2-dehydro-3-deoxyphosphooctonate aldolase (kdsA) in Escherichia coli [P0A715]

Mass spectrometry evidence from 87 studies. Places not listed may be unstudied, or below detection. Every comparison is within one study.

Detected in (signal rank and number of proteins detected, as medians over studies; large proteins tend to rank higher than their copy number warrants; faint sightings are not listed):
cultured cells (Escherichia coli with Escherichia virus T7) [no. 280 of 2700 (1 study)]
biofilm [no. 250 of 2100 (2 studies, 190 to 310)]
cultured cells [no. 220 of 1600 (72 studies, middle half 170 to 290)]
cultured cells (Escherichia coli with Piromyces finnis) [no. 220 of 1600 (1 study)]
cultured cells (Escherichia coli with Eggerthella lenta) [no. 220 of 1300 (1 study)]
biofilm (Proteus mirabilis with Escherichia coli) [no. 460 of 5300 (1 study)]
biofilm (Proteus mirabilis with Escherichia coli with Enterococcus faecalis) [no. 540 of 5700 (1 study)]
adhered cells [no. 230 of 1000 (1 study)]
cultured cells (Escherichia coli with Escherichia phage hildybeyeler) [no. 370 of 2400 (1 study)]
SNU-C5 cells (Homo sapiens with Escherichia coli) [no. 3900 of 9100 (1 study)]

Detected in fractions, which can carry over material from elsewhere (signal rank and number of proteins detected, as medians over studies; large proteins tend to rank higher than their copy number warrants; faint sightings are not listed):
cultured cells, soluble fraction [no. 140 of 2100 (1 study)]
cultured cells, 50S ribosomal subunits [no. 75 of 560 (1 study)]
culture medium (Escherichia phage lambda with Escherichia coli) [no. 130 of 1500 (1 study)]
cultured cells, 20S particles [no. 190 of 1100 (1 study)]
cultured cells, 30S ribosomal particles [no. 210 of 1000 (1 study)]
cultured cells, insoluble fraction [no. 330 of 1900 (3 studies, 130 to 380)]
cultured cells, membranes [no. 290 of 1300 (1 study)]
cultured cells, OOPS interphase [no. 300 of 1100 (1 study)]
cultured cells, inclusion bodies [no. 320 of 1100 (1 study)]
cultured cells, soluble high molecular weight fraction [no. 510 of 1800 (1 study)]
cultured cells, protein aggregates [no. 650 of 2400 (1 study)]

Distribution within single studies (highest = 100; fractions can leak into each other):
fractions of cultured cells: Tris-soluble fraction 100, Tris/Triton X-100-soluble fraction 9

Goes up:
OOPS interphase (protein-RNA adducts) from UV-cross-linked Escherichia coli cells | RNase digestion vs no RNase | 2× (n=4)
engineered formatotrophic Escherichia coli K4 strains carrying the mevalonate pathway plasmid | evolved K4Me2 vs K4e parental strain, during mevalonate production | 1.7× (n=4)
engineered formatotrophic Escherichia coli K4 strains | K4M* strain vs K4e parental strain | 2× (n=3)
engineered formatotrophic Escherichia coli K4 strains | evolved K4Me1 vs K4e parental strain | 2.3× (n=3)
engineered formatotrophic Escherichia coli K4 strains | evolved K4Me2 vs K4e parental strain | 2.6× (n=3)
human SNU-C5 colorectal cancer cells | EPEC-0 infection (2 h) vs uninfected | 8.8× (n=2)
human SNU-C5 colorectal cancer cells | EPEC-1 infection (2 h) vs uninfected | 40× (n=2)
human SNU-C5 colorectal cancer cells | EPEC-2 infection (2 h) vs uninfected | 35× (n=2)
human SNU-C5 colorectal cancer cells | EPEC-1 TirAA infection (2 h) vs uninfected | 50× (n=2)

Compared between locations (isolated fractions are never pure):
Escherichia coli K-12 MG1655 cells grown in LB to early stationary phase | Tris/Triton X-100-soluble fraction vs Tris-soluble fraction | 6.4× lower (n=3)
Escherichia coli cultured cells | outer membrane vesicles vs parent whole bacteria | 65× lower (n=3)